Sorting nexin-16 (Snx16), Mus musculus [Q8C080]

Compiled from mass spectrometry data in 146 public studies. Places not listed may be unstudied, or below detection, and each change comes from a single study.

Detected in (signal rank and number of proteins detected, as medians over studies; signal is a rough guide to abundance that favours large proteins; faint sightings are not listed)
* kidney tubules | #96 of 6600 (1 study)
* spermatocytes | #2300 of 7000 (1 study)
* morula | #1800 of 4300 (2 studies, 1500 to 2100)
* midbrain | #2000 of 5100 (1 study)
* hepatoma cells | #2700 of 8600 (1 study)
* full-grown oocytes | #2100 of 4200 (1 study)
* late 1-cell embryo | #2500 of 5200 (2 studies, 2200 to 2700)
* podocytes | #2900 of 7400 (1 study)
* late 2-cell embryo | #2500 of 5200 (2 studies, 2300 to 2700)
* oocytes | #2100 of 3800 (2 studies, 1800 to 2400)
* cortical neurons | #2800 of 6000 (5 studies, 2400 to 3600)
* cortical neurons (Mus musculus with West Nile virus) | #2600 of 4800 (1 study)
* retina | #3000 of 6800 (2 studies, 2800 to 3300)
* cultured hippocampal neurons | #2500 of 4400 (1 study)
* sciatic nerve | #3100 of 7000 (3 studies, 1900 to 3900)
* cerebral cortex | #3100 of 6700 (6 studies, 2300 to 4200)
* dentate gyrus | #2600 of 4700 (1 study)
* brain | #3100 of 6600 (22 studies, middle half 2500 to 3500)
* MII oocytes | #2800 of 5200 (2 studies, 2500 to 3100)
* primary neurons | #3700 of 9200 (1 study)
* hippocampal neurons | #3300 of 7300 (2 studies, 3100 to 3600)
* thalamus | #3700 of 8800 (1 study)
* hippocampus | #3000 of 5700 (18 studies, middle half 2700 to 3600)
* corpus callosum | #2700 of 4500 (1 study)
* MH22a cells | #3300 of 6300 (1 study)
* cerebellum | #3400 of 6600 (3 studies, 2200 to 3400)
* hypothalamus | #3400 of 6300 (5 studies, 2600 to 4300)
* cortex | #3500 of 6700 (1 study)
* striatum | #3400 of 6100 (6 studies, 2200 to 3700)
* mIMCD3 cells | #3200 of 5400 (1 study)
* iKras PDAC cells | #3100 of 5100 (1 study)
* small cell lung cancer cells | #3300 of 5700 (1 study)
* prefrontal cortex | #3500 of 6200 (3 studies, 2800 to 4100)
* IMG microglial cells | #3900 of 7300 (1 study)
* dorsal root ganglion | #4300 of 8800 (2 studies)
* liver | #4500 of 9600 (2 studies, 2600 to 6400)
* mini-oocytes | #3600 of 6000 (1 study)
* pluripotent stem cells | #4000 of 7000 (1 study)
* spinal cord stem cell cultures | #4200 of 7700 (1 study)
* embryonic stem cells | #3900 of 6500 (6 studies, 3100 to 5600)
* CD8+ T cells | #4200 of 7700 (1 study)
* nucleus accumbens | #3500 of 5400 (1 study)
* ML-1 cells | #4200 of 7100 (1 study)
* embryonic fibroblasts | #4400 of 7700 (7 studies, 3400 to 5900)
* CGR8 cells | #3900 of 6000 (1 study)
* lung adenocarcinoma cells | #3800 of 5500 (1 study)
* bone marrow-derived macrophages | #4100 of 6400 (4 studies, 3900 to 4500)
* pancreatic cancer cells | #4300 of 7100 (1 study)
* glomerulus | #4400 of 7400 (2 studies, 3600 to 5200)
* B16-F10 cells | #4500 of 7400 (1 study)
* NIH-3T3 cells | #4500 of 6800 (1 study)
* testis | #5300 of 8900 (2 studies, 4800 to 5800)
* BV-2 cells | #5100 of 8100 (1 study)
* Hepa 1-6 cells | #5100 of 7800 (1 study)
* kidney | #6200 of 11000 (1 study)
* pancreatic islets | #5700 of 8500 (2 studies, 5400 to 6000)
* glomeruli | #6800 of 9700 (1 study)

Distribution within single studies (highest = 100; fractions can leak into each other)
* blastocyst 100, morula 87, 8-cell embryo 77, 4-cell embryo 63, down to MII oocytes 46
* brain 100, kidney 46, liver 43
* brain 100, heart 47, kidney 36, large intestine 24, down to lung 19
* dorsal spinal cord 100, dorsal root ganglion 52, sciatic nerve 41

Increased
* FOXK1 overexpression vs empty vector, both activated with CD3/CD28 for 24 h — primary CD4+ T cells from mice transduced with a Foxk1 vector vs primary CD4+ T cells from mice transduced with an empty vector — 1.7× (n=4)
* FOXK1 overexpression vs empty vector, both activated with CD3/CD28 for 48 h — primary CD4+ T cells from mice transduced with a Foxk1 vector vs primary CD4+ T cells from mice transduced with an empty vector — 1.7× (n=4)
* CD3/CD28 stimulation for 48 h vs not stimulated, Foxk1 knockout — CD8+ T cells from wild-type mice — quantified only in KO 48 h (n=4)
* CpG vs mock — MutuDC dendritic cell line from mouse — quantified only in CpG (n=3)
* E15.5 vs E14 — neocortex lysate of CD-1 mice — 1.9× (n=3)
* beta-cell Vps41 knockout vs floxed control — pancreatic islets of female mice — 1.7× (n=3)

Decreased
* 4 weeks vs 1 week of age — brain of C57BL/6J mice — 2.7× (n=9)
* Pam3CSK4 priming then transfected Kdo2-lipid A vs untreated — immortalized bone-marrow-derived macrophages from mice — quantified only in Untreated (n=3)
* IgE, IL-4 and IL-33 vs untreated — cultured primary mouse mast cells — quantified only in untreated (n=4)
* 4F mini-oocytes (day 21) vs in vivo fully grown oocytes — oocyte-like cells (mini-oocytes) induced in culture from mouse embryonic stem cells vs fully grown oocytes collected from ovaries of mice — 3.1× (n=3)
* 8F mini-oocytes (day 21) vs in vivo fully grown oocytes — oocyte-like cells (mini-oocytes) induced in culture from mouse embryonic stem cells vs fully grown oocytes collected from ovaries of mice — 4.3× (n=3)
* early pachytene vs zygotene spermatocytes — sorted male germ cells from mouse testis — 1.5× (n=3)
* early diplotene vs late pachytene spermatocytes — sorted male germ cells from mouse testis — 5.4× (n=3)

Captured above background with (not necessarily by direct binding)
* LysoTag lysosome IP vs mock IP, wild-type VPS35 — anti-HA pull-downs from immortalized mouse embryonic fibroblasts — 9.5× (n=6)
* LysoTag lysosome IP vs mock IP, VPS35 D620N — anti-HA pull-downs from immortalized mouse embryonic fibroblasts — 15× (n=6)
* LysoTag lysosome IP vs mock IP — anti-HA pull-downs from homozygous VPS35 D620N knock-in mouse embryonic fibroblasts — 6.2× (n=6)
* TMEM192-3xHA Lyso-IP vs TMEM192-2xFlag control IP — lysosomal immunoprecipitates from doxycycline-inducible Cas9 mouse embryonic fibroblasts expressing TMEM192 tags — 2.2× (n=4)
* TMEM192-3xHA anti-HA LysoIP vs untagged background, cells without human APOE — anti-HA lysosome immunoprecipitates from mouse Neuro-2a neuroblastoma cells — 11× (n=3)
* Anxa1-Cre APEX2 pull-down vs Cre-negative control, Lrrk2 G2019S vehicle — streptavidin pull-downs of APEX2-biotinylated proteins from the striatum of adult mice with Anxa1-Cre-targeted dopamine axons — quantified only in G2019S vehicle (n=3)

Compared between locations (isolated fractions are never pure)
* dorsal spinal cord vs dorsal root ganglia — Mus musculus — 1.9× higher (n=6)
* kidney vs brain — Mus musculus — 2.2× lower (n=2)
* liver vs brain — Mus musculus — 2.4× lower (n=2)

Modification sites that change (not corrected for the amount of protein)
* S29 phosphorylation (Q8C080): insulin (100 nM, 10 min) vs no insulin, in control cells — mouse 3T3-L1 adipocytes differentiated in culture — 2.8× higher (n=6)
* S29 phosphorylation (Q8C080): HBSS starvation (1 h) vs fed DMEM, in ULK1-re-expressing cells — ULK1/ULK2 double knockout mouse embryonic fibroblasts — 2.8× lower (n=5)
* S29 phosphorylation (Q8C080): 1 h of epiblast-like cell induction vs untreated — mouse embryonic stem cells (E14TG2a) differentiated towards epiblast-like cells — 11× lower (n=4)
* S51 phosphorylation (Q8C080): insulin stimulation vs no insulin, both untreated — 3T3-L1 adipocytes differentiated in culture from fibroblasts — quantified only in control insulin (n=4)
* S51 phosphorylation (Q8C080): insulin (100 nM, 10 min) vs no insulin, in antimycin A-treated cells — mouse 3T3-L1 adipocytes differentiated in culture — 14× higher (n=4)
* S51 phosphorylation (Q8C080): JAK2 V617F vs wild-type JAK2, both untreated — mouse Ba/F3 pro-B cells expressing JAK2 — quantified only in V617F untreated (n=4)
* S51 phosphorylation (Q8C080): HBSS starvation (1 h) vs fed DMEM, in ULK1-re-expressing cells — ULK1/ULK2 double knockout mouse embryonic fibroblasts — 13× lower (n=5)
* S51 phosphorylation (Q8C080): high KCl (56 mM, 5 min) vs low KCl (5.6 mM, 5 min) — cultured hippocampal neurons from mouse embryos (DIV21) — 1.8× lower (n=4)
* S51 phosphorylation (Q8C080): pilocarpine-induced status epilepticus vs mock treatment, both 4 h after, diazepam given to both — hippocampus of adult male C57BL/6N mice — 1.4× higher (n=4)
* S70 phosphorylation (Q8C080): full-length Fgfr2 overexpression vs GFP — mouse NMuMG mammary epithelial cells stably expressing the indicated construct — 1.6× higher (n=4)
* S83 phosphorylation (Q8C080): Ybx1 shRNA knockdown vs non-targeting shRNA — mouse Ba/F3 pro-B cells expressing JAK2 V617F — quantified only in shNT control (n=4)
* S83 phosphorylation (Q8C080): HBSS starvation (1 h) vs fed DMEM, in ULK1-re-expressing cells — ULK1/ULK2 double knockout mouse embryonic fibroblasts — 1.5× lower (n=5)